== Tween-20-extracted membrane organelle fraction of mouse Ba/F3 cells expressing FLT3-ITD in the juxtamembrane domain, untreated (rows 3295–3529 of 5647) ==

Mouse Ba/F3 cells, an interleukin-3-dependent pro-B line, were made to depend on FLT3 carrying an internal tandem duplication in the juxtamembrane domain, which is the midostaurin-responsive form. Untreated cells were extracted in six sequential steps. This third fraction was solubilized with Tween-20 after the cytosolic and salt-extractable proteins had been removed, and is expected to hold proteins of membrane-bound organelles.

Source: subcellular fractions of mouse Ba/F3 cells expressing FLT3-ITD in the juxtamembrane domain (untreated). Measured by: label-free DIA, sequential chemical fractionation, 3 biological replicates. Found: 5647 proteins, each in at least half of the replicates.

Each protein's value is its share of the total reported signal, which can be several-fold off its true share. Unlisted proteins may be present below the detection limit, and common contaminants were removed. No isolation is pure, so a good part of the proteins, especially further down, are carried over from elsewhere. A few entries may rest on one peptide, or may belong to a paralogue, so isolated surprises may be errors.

AP2-associated protein kinase 1 (Aak1): 21 ppm, known location: cell membrane and membrane; RNA-binding protein 28 (Rbm28): 21 ppm, known location: nucleus and nucleolus; Ankyrin repeat domain-containing protein 10 (Ankrd10): 21 ppm; COMM domain-containing protein 10 (Commd10): 21 ppm, known location: cytoplasm and nucleus; Prpf4b: 21 ppm; EARP and GARP complex-interacting protein 1 (Eipr1): 21 ppm, known location: Golgi; Ras-related protein Rab-7L1 (Rab29): 21 ppm, found in 2 of 3, known location: cell membrane and cytoplasm; Putative hydroxypyruvate isomerase (Hyi): 21 ppm; Chromatin assembly factor 1 subunit A (Chaf1a): 21 ppm, known location: nucleus; Phosphoinositide 3-kinase regulatory subunit 4 (Pik3r4): 21 ppm, known location: late endosome and cytoplasmic vesicle; 17S U2 SnRNP complex component HTATSF1 (Htatsf1): 21 ppm, known location: nucleus and chromosome; Transcription elongation regulator 1 (Tcerg1): 21 ppm, known location: nucleus; Ankyrin repeat domain-containing protein 17 (Ankrd17): 21 ppm, known location: cytoplasm and nucleus; Lipopolysaccharide-responsive and beige-like anchor protein (Lrba): 21 ppm, known location: cell membrane and endoplasmic reticulum; RNA-binding protein 26 (Rbm26): 21 ppm; Beta-centractin (Actr1b): 21 ppm, known location: cytoplasm and cytoskeleton.
Dynactin subunit 3 (Dctn3): 21 ppm, known location: cytoplasm and cytoskeleton; Mitochondrial inner membrane protease ATP23 homolog (Atp23): 21 ppm; Kelch domain-containing protein 4 (Klhdc4): 21 ppm; Rapamycin-insensitive companion of mTOR (Rictor): 21 ppm, known location: cell membrane and endoplasmic reticulum; Serine dehydratase-like (Sdsl): 21 ppm; Cytoplasmic FMR1-interacting protein 2 (Cyfip2): 21 ppm, known location: cytoplasm and nucleus; Exopolyphosphatase PRUNE1 (Prune1): 21 ppm, found in 2 of 3, known location: cytoplasm and nucleus; Serine/threonine-protein phosphatase 2A 56 kDa regulatory subunit epsilon isoform (Ppp2r5e): 21 ppm, known location: cytoplasm; 60S ribosome subunit biogenesis protein NIP7 homolog (Nip7): 21 ppm, known location: nucleus and nucleolus; Long-chain fatty acid transport protein 4 (Slc27a4): 21 ppm, found in 2 of 3, known location: endoplasmic reticulum; GRB10-interacting GYF protein 2 (Gigyf2): 20 ppm; Transcriptional repressor protein YY1 (Yy1): 20 ppm, known location: nucleus and cytoplasm; WD repeat-containing protein 70 (Wdr70): 20 ppm; Tyrosine-protein phosphatase non-receptor type 9 (Ptpn9): 20 ppm, known location: cytoplasm; Ras GTPase-activating protein-binding protein 2 (G3bp2): 20 ppm, known location: cytoplasm and stress granule; Neutral amino acid transporter A (Slc1a4): 20 ppm, known location: membrane and melanosome.
Nuclear receptor coactivator 5 (Ncoa5): 20 ppm, found in 2 of 3, known location: nucleus; Cytosolic iron-sulfur assembly component 2A (Ciao2a): 20 ppm, known location: cytoplasm; Probable rRNA-processing protein EBP2 (Ebna1bp2): 20 ppm, known location: nucleus and nucleolus; Nocturnin (Noct): 20 ppm, known location: cytoplasm and nucleus; tRNA-splicing endonuclease subunit Sen34 (Tsen34): 20 ppm, known location: nucleus and nucleolus; DNA fragmentation factor subunit alpha (Dffa): 20 ppm, known location: cytoplasm; E3 ubiquitin-protein ligase TRIM33 (Trim33): 20 ppm, known location: nucleus; Serine beta-lactamase-like protein LACTB, mitochondrial (Lactb): 20 ppm, found in 2 of 3, known location: mitochondrion; Golgi-associated plant pathogenesis-related protein 1 (Glipr2): 20 ppm, known location: Golgi; Protein numb homolog (Numb): 20 ppm, known location: cell membrane and endosome membrane; CCR4-NOT transcription complex subunit 10 (Cnot10): 20 ppm, known location: cytoplasm and nucleus; Inositol 1,4,5-trisphosphate-gated calcium channel ITPR3 (Itpr3): 20 ppm, found in 2 of 3, known location: endoplasmic reticulum and cytoplasmic vesicle; YTH domain-containing family protein 3 (Ythdf3): 20 ppm, known location: cytoplasm and cytosol; Zinc finger protein 330 (Znf330): 20 ppm, known location: nucleus and nucleolus; Zfp444: 20 ppm; HBS1-like protein (Hbs1l): 20 ppm, found in 2 of 3, known location: cytoplasm.
Sphingosine-1-phosphate transporter SPNS2 (Spns2): 20 ppm, known location: cell membrane and endosome membrane; Heat shock 70 kDa protein 14 (Hspa14): 20 ppm, known location: cytoplasm and cytosol; Solute carrier family 12 member 9 (Slc12a9): 20 ppm, known location: cell membrane and lysosome; Zinc finger CCHC domain-containing protein 17 (Zcchc17): 20 ppm, known location: nucleus and nucleolus; Transcription elongation factor SPT6 (Supt6h): 20 ppm, known location: nucleus; Oxidoreductase-like domain-containing protein 1 (Oxld1): 20 ppm, found in 2 of 3; Origin recognition complex subunit 4 (Orc4): 20 ppm, known location: nucleus; Rasa1: 20 ppm; ATP synthase mitochondrial F1 complex assembly factor 1 (Atpaf1): 20 ppm, known location: mitochondrion; WD repeat- and FYVE domain-containing protein 4 (Wdfy4): 20 ppm, known location: early endosome and endoplasmic reticulum; NEDD8-conjugating enzyme UBE2F (Ube2f): 20 ppm; Protein BUD31 homolog (Bud31): 20 ppm, known location: nucleus; Sushi domain-containing protein 6 (Susd6): 20 ppm, found in 2 of 3, known location: membrane; Glycogen synthase kinase-3 alpha (Gsk3a): 20 ppm; ER membrane protein complex subunit 10 (Emc10): 20 ppm, found in 2 of 3, known location: secreted and endoplasmic reticulum; Phosphorylated adapter RNA export protein (Phax): 20 ppm, known location: nucleus and nucleoplasm.
WD repeat and FYVE domain-containing protein 1 (Wdfy1): 20 ppm, known location: early endosome; ATP-dependent DNA/RNA helicase DHX36 (Dhx36): 20 ppm, known location: nucleus and cytoplasm; MSL complex subunit 3 (Msl3): 20 ppm, found in 2 of 3, known location: nucleus; RNA-binding protein NOB1 (Nob1): 20 ppm, known location: nucleus; Double-strand break repair protein MRE11 (Mre11): 20 ppm, known location: nucleus and chromosome; Taf15: 20 ppm; Ras-related protein Rap-2a (Rap2a): 20 ppm, known location: midbody and cell projection; Vacuolar protein sorting-associated protein 28 homolog (Vps28): 20 ppm, known location: cell membrane and late endosome membrane; 1-acyl-sn-glycerol-3-phosphate acyltransferase beta (Agpat2): 20 ppm, found in 2 of 3, known location: endoplasmic reticulum; Adaptin ear-binding coat-associated protein 1 (Necap1): 20 ppm, found in 2 of 3, known location: cytoplasmic vesicle and clathrin-coated vesicle membrane; Tudor domain-containing protein 7 (Tdrd7): 20 ppm, found in 2 of 3, known location: cytoplasm; Nuclear cap-binding protein subunit 3 (Ncbp3): 20 ppm, found in 2 of 3, known location: nucleus and cytoplasm; Peroxisomal leader peptide-processing protease (Tysnd1): 20 ppm, known location: peroxisome; Synaptogyrin-1 (Syngr1): 20 ppm, found in 2 of 3, known location: cytoplasmic vesicle and secretory vesicle; Inner centromere protein (Incenp): 20 ppm, found in 2 of 3, known location: chromosome and centromere; Ribosome assembly protein METTL17, mitochondrial (Mettl17): 20 ppm, found in 2 of 3, known location: mitochondrion.
7-dehydrocholesterol reductase (Dhcr7): 20 ppm, known location: endoplasmic reticulum; Metalloreductase STEAP3 (Steap3): 20 ppm, found in 2 of 3, known location: endosome membrane; Calr4: 20 ppm, found in 2 of 3; Sulfhydryl oxidase 1 (Qsox1): 20 ppm, known location: Golgi and secreted; Abl interactor 1 (Abi1): 20 ppm, known location: cytoplasm and nucleus; Signal transducing adapter molecule 2 (Stam2): 20 ppm, known location: cytoplasm and early endosome membrane; Latent-transforming growth factor beta-binding protein 4 (Ltbp4): 20 ppm, known location: secreted and extracellular space; Cryptochrome-1 (Cry1): 20 ppm, known location: cytoplasm and nucleus; Lysine-specific demethylase 4A (Kdm4a): 20 ppm, known location: nucleus; Zinc finger CCCH domain-containing protein 14 (Zc3h14): 20 ppm, known location: nucleus; Ras-related protein Rab-37 (Rab37): 20 ppm, known location: cytoplasmic vesicle and cell projection; Inositol 1,4,5-trisphosphate receptor-interacting protein (Itprip): 20 ppm, known location: cell membrane and nucleus; Serine/threonine-protein phosphatase 6 regulatory subunit 2 (Ppp6r2): 20 ppm, found in 2 of 3, known location: cytoplasm; Galectin-3 (Lgals3): 20 ppm, known location: cytoplasm and nucleus; mRNA-capping enzyme (Rngtt): 20 ppm, known location: nucleus; Solute carrier family 35 member E1 (Slc35e1): 20 ppm, found in 2 of 3, known location: membrane.
Microsomal triglyceride transfer protein large subunit (Mttp): 20 ppm, known location: endoplasmic reticulum and Golgi; Histone-lysine N-methyltransferase EZH2 (Ezh2): 20 ppm, known location: nucleus and chromosome; Protein phosphatase 1 regulatory subunit 12A (Ppp1r12a): 19 ppm, known location: cytoplasm and cytoskeleton; Succinate dehydrogenase assembly factor 1, mitochondrial (Sdhaf1): 19 ppm, found in 2 of 3, known location: mitochondrion; Ubiquitin carboxyl-terminal hydrolase 9X (Usp9x): 19 ppm, known location: cytoplasm and cytosol; Wdr36: 19 ppm; Small ribosomal subunit protein bS18m (Mrps18c): 19 ppm, found in 2 of 3, known location: mitochondrion; Metastasis-associated protein MTA1 (Mta1): 19 ppm, known location: nucleus and cytoplasm; TBC1 domain family member 20 (Tbc1d20): 19 ppm, found in 2 of 3, known location: membrane; Caspase-9 (Casp9): 19 ppm, found in 2 of 3; DNA polymerase epsilon subunit 3 (Pole3): 19 ppm, known location: nucleus; Bis(5'-adenosyl)-triphosphatase (Fhit): 19 ppm, known location: cytoplasm and nucleus; Peroxisome assembly protein 26 (Pex26): 19 ppm, known location: peroxisome; Class II histocompatibility antigen, M beta 1 chain (H2-DMb1): 19 ppm, found in 2 of 3, known location: late endosome membrane and lysosome; Sodium- and chloride-dependent taurine transporter (Slc6a6): 19 ppm, known location: cell membrane; TOX high mobility group box family member 4 (Tox4): 19 ppm, known location: nucleus and chromosome.
E3 ubiquitin-protein ligase RING2 (Rnf2): 19 ppm, known location: nucleus and cytoplasm; Kinesin-like protein KIF2A (Kif2a): 19 ppm, known location: cytoplasm and cytoskeleton; Glutathione peroxidase 1 (Gpx1): 19 ppm, known location: cytoplasm and mitochondrion; Neurochondrin (Ncdn): 19 ppm, found in 2 of 3, known location: cytoplasm and cytosol; Phosphatidylinositol 3,4,5-trisphosphate 3-phosphatase and dual-specificity protein phosphatase PTEN (Pten): 19 ppm, known location: cytoplasm and nucleus; Myotubularin-related protein 9 (Mtmr9): 19 ppm, known location: cytoplasm and cell projection; Pre-mRNA-splicing regulator WTAP (Wtap): 19 ppm, known location: nucleus and nucleoplasm; ATP-binding cassette sub-family D member 3 (Abcd3): 19 ppm, found in 2 of 3, known location: peroxisome; Ubiquitin-conjugating enzyme E2 D2 (Ube2d2): 19 ppm, found in 2 of 3; Rootletin (Crocc): 19 ppm, known location: cytoplasm and cytoskeleton; TGF-beta-activated kinase 1 and MAP3K7-binding protein 1 (Tab1): 19 ppm, known location: cytoplasm and cytosol; Coiled-coil domain-containing protein 43 (Ccdc43): 19 ppm; Queuine tRNA-ribosyltransferase accessory subunit 2 (Qtrt2): 19 ppm, known location: cytoplasm and mitochondrion; Peptide-N(4)-(N-acetyl-beta-glucosaminyl)asparagine amidase (Ngly1): 19 ppm, known location: cytoplasm; Tetratricopeptide repeat protein 9C (Ttc9c): 19 ppm, found in 2 of 3; Probable ATP-dependent RNA helicase DDX28 (Ddx28): 19 ppm, found in 2 of 3, known location: nucleus and mitochondrion.
Ddx60: 19 ppm, found in 2 of 3; General transcription factor IIE subunit 2 (Gtf2e2): 19 ppm, known location: nucleus; THO complex subunit 7 homolog (Thoc7): 19 ppm, known location: cytoplasm and nucleus; Transcription initiation factor TFIID subunit 6 (Taf6): 19 ppm, known location: nucleus; Alpha-ketoglutarate-dependent dioxygenase FTO (Fto): 19 ppm, known location: nucleus and cytoplasm; Lysophosphatidylcholine acyltransferase 1 (Lpcat1): 19 ppm, found in 2 of 3, known location: endoplasmic reticulum and Golgi; Beta-1,4-glucuronyltransferase 1 (B4gat1): 19 ppm, found in 2 of 3, known location: Golgi; Interleukin-1 receptor accessory protein (Il1rap): 19 ppm, known location: cell membrane and secreted; Set1/Ash2 histone methyltransferase complex subunit ASH2 (Ash2l): 19 ppm, known location: nucleus; WW domain-binding protein 2 (Wbp2): 19 ppm, known location: cytoplasm and nucleus; YTH domain-containing family protein 1 (Ythdf1): 19 ppm, known location: cytoplasm and p-body; Centrosomal protein of 152 kDa (Cep152): 19 ppm, known location: cytoplasm and cytoskeleton; Fryl: 19 ppm; FAST kinase domain-containing protein 5, mitochondrial (Fastkd5): 19 ppm, found in 2 of 3, known location: mitochondrion; CAAX prenyl protease 2 (Rce1): 19 ppm, found in 2 of 3, known location: endoplasmic reticulum; Coiled-coil domain-containing protein 9 (Ccdc9): 19 ppm.
Mitochondrial import receptor subunit TOM6 homolog (Tomm6): 19 ppm, found in 2 of 3, known location: mitochondrion; Syntaxin-17 (Stx17): 19 ppm, known location: endoplasmic reticulum and smooth endoplasmic reticulum membrane; Probable phospholipid-transporting ATPase IIB (Atp9b): 19 ppm, known location: Golgi; Poly(A) polymerase alpha (Papola): 19 ppm, known location: nucleus; Protein phosphatase EYA3 (Eya3): 19 ppm, known location: cytoplasm and nucleus; MRG/MORF4L-binding protein (Mrgbp): 19 ppm, known location: nucleus; Ubiquitin carboxyl-terminal hydrolase MINDY-1 (Mindy1): 19 ppm; CDKN2A-interacting protein (Cdkn2aip): 19 ppm, known location: nucleus and nucleoplasm; La-related protein 7 (Larp7): 19 ppm, known location: nucleus and nucleoplasm; Kinesin light chain 4 (Klc4): 19 ppm, known location: cytoplasm and cytoskeleton; Dynein light chain roadblock-type 1 (Dynlrb1): 19 ppm, known location: cytoplasm and cytoskeleton; DNA-directed RNA polymerases I, II, and III subunit RPABC5 (Polr2l): 19 ppm, known location: nucleus and nucleolus; Rbm6: 19 ppm; Trimethyllysine dioxygenase, mitochondrial (Tmlhe): 19 ppm, found in 2 of 3, known location: mitochondrion; NEDD4-like E3 ubiquitin-protein ligase WWP2 (Wwp2): 19 ppm, found in 2 of 3, known location: nucleus; Pumilio homolog 1 (Pum1): 19 ppm, known location: cytoplasm and p-body.
Mitogen-activated protein kinase 8 (Mapk8): 19 ppm, known location: cytoplasm and nucleus; S-adenosyl-L-methionine-dependent tRNA 4-demethylwyosine synthase TYW1 (Tyw1): 19 ppm, found in 2 of 3; Serine/threonine-protein kinase 17B (Stk17b): 19 ppm, known location: nucleus and cell membrane; Armadillo repeat-containing protein 8 (Armc8): 19 ppm, found in 2 of 3, known location: nucleus and cytoplasm; Syntaxin-16 (Stx16): 19 ppm, known location: Golgi; Protein unc-13 homolog D (Unc13d): 19 ppm, known location: cytoplasm and membrane; Cap-specific mRNA (nucleoside-2'-O-)-methyltransferase 1 (Cmtr1): 19 ppm, known location: nucleus; 7SK snRNA methylphosphate capping enzyme (Mepce): 19 ppm, known location: nucleus; Cell division cycle protein 16 homolog (Cdc16): 19 ppm; Serine/threonine-protein phosphatase 6 regulatory ankyrin repeat subunit B (Ankrd44): 19 ppm; Tubulin-specific chaperone C (Tbcc): 19 ppm, found in 2 of 3, known location: cytoplasm; Protein SDA1 homolog (Sdad1): 19 ppm, known location: nucleus and nucleolus; Ribosomal protein S6 kinase beta-1 (Rps6kb1): 19 ppm, found in 2 of 3, known location: cytoplasm and synapse; Src kinase-associated phosphoprotein 2 (Skap2): 19 ppm, known location: cytoplasm; Cyp4f16: 19 ppm; Pumilio homolog 2 (Pum2): 19 ppm, known location: cytoplasm and cytoplasmic granule.
Protein arginine N-methyltransferase 7 (Prmt7): 19 ppm, found in 2 of 3, known location: cytoplasm and cytosol; Transcription factor ETV6 (Etv6): 19 ppm, known location: nucleus; Transcriptional repressor p66-beta (Gatad2b): 19 ppm, known location: nucleus and chromosome; Lysine-specific demethylase 3A (Kdm3a): 19 ppm, known location: cytoplasm and nucleus; Dhx16: 19 ppm; Protein argonaute-2 (Ago2): 19 ppm, known location: cytoplasm and p-body; Coiled-coil domain-containing protein 124 (Ccdc124): 19 ppm, known location: cytoplasm and cytoskeleton; Mitochondrial tRNA-specific 2-thiouridylase 1 (Trmu): 19 ppm, found in 2 of 3, known location: mitochondrion; [Pyruvate dehydrogenase [acetyl-transferring]]-phosphatase 1, mitochondrial (Pdp1): 19 ppm, found in 2 of 3, known location: mitochondrion; Sep-08: 19 ppm; Tuftelin-interacting protein 11 (Tfip11): 18 ppm, known location: cytoplasm and nucleus; Catenin alpha-1 (Ctnna1): 18 ppm, known location: cytoplasm and cytoskeleton; Mitochondrial import inner membrane translocase subunit Tim8 B (Timm8b): 18 ppm, known location: mitochondrion; DNA-binding protein SATB2 (Satb2): 18 ppm, known location: nucleus; Serine/threonine-protein kinase RIO1 (Riok1): 18 ppm, known location: cytoplasm and cytosol; Secretory carrier-associated membrane protein 1 (Scamp1): 18 ppm, found in 2 of 3, known location: Golgi and recycling endosome membrane.
Sorting nexin-7 (Snx7): 18 ppm, known location: early endosome membrane; Interferon-induced 35 kDa protein homolog (Ifi35): 18 ppm, known location: cytoplasm and nucleus; Coiled-coil and C2 domain-containing protein 1B (Cc2d1b): 18 ppm, known location: nucleus; MTRF1L release factor glutamine methyltransferase (Hemk1): 18 ppm, found in 2 of 3, known location: mitochondrion; Signal-induced proliferation-associated protein 1 (Sipa1): 18 ppm, known location: nucleus and cytoplasm; Phospholipid-transporting ATPase 11C (Atp11c): 18 ppm, found in 2 of 3, known location: cell membrane and endoplasmic reticulum; Diphthine methyl ester synthase (Dph5): 18 ppm; T-cell immunomodulatory protein (Itfg1): 18 ppm, known location: secreted and membrane; SWI/SNF-related matrix-associated actin-dependent regulator of chromatin subfamily B member 1 (Smarcb1): 18 ppm, known location: nucleus; Retinoblastoma-binding protein 5 (Rbbp5): 18 ppm, known location: nucleus; Glomulin (Glmn): 18 ppm; CREB-regulated transcription coactivator 2 (Crtc2): 18 ppm, found in 2 of 3, known location: cytoplasm and nucleus; Mitochondrial carrier homolog 1 (Mtch1): 18 ppm, found in 2 of 3, known location: mitochondrion; Zinc transporter ZIP11 (Slc39a11): 18 ppm, found in 2 of 3, known location: cell membrane and nucleus; Transcriptional regulator ATRX (Atrx): 18 ppm, known location: nucleus and chromosome; Lys-63-specific deubiquitinase BRCC36 (Brcc3): 18 ppm, known location: nucleus and cytoplasm.
ATP-binding cassette sub-family A member 2 (Abca2): 18 ppm, known location: endosome membrane and lysosome; Protein phosphatase 1A (Ppm1a): 18 ppm, known location: nucleus and cytoplasm; Dehydrogenase/reductase SDR family member 13 (Dhrs13): 18 ppm, known location: secreted; Trafficking protein particle complex subunit 4 (Trappc4): 18 ppm, known location: postsynaptic cell membrane and Golgi; N-acetylgalactosamine kinase (Galk2): 18 ppm; Pigment epithelium-derived factor (Serpinf1): 18 ppm, found in 2 of 3, known location: secreted and melanosome; Proteinase-activated receptor 1 (F2r): 18 ppm, known location: cell membrane; Lysosomal Pro-X carboxypeptidase (Prcp): 18 ppm, known location: lysosome; Glutathione S-transferase theta-3 (Gstt3): 18 ppm, found in 2 of 3, known location: cytoplasm; Protein EFR3 homolog A (Efr3a): 18 ppm, known location: cell membrane and cytoplasm; Spliceosome-associated protein CWC27 homolog (Cwc27): 18 ppm, known location: nucleus; E3 ubiquitin-protein ligase Rnf220 (Rnf220): 18 ppm, known location: cytoplasm and nucleus; G-patch domain and KOW motifs-containing protein (Gpkow): 18 ppm, known location: nucleus; FAD synthase (Flad1): 18 ppm, known location: cytoplasm; PCI domain-containing protein 2 (Pcid2): 18 ppm, known location: cytoplasm and nucleus; Parafibromin (Cdc73): 18 ppm, known location: nucleus.
PRELI domain-containing protein 1, mitochondrial (Prelid1): 18 ppm, known location: mitochondrion; Steroid receptor RNA activator 1 (Sra1): 18 ppm, known location: nucleus and cytoplasm; Volume-regulated anion channel subunit LRRC8C (Lrrc8c): 18 ppm, known location: cell membrane and endoplasmic reticulum; Ubiquitin-conjugating enzyme E2 S (Ube2s): 18 ppm; Pyridine nucleotide-disulfide oxidoreductase domain-containing protein 2 (Pyroxd2): 18 ppm, found in 2 of 3, known location: mitochondrion; Cytoplasmic 60S subunit biogenesis factor ZNF622 (Znf622): 18 ppm, known location: cytoplasm and nucleus; Pcdhb3: 18 ppm; Actin-related protein 10 (Actr10): 18 ppm, known location: cytoplasm and cytoskeleton; Serine protease FAM111A (Fam111a): 18 ppm, known location: nucleus and chromosome; Tyrosine-protein phosphatase non-receptor type 23 (Ptpn23): 18 ppm, known location: nucleus and cytoplasm; Nuclear transcription factor Y subunit alpha (Nfya): 18 ppm, known location: nucleus.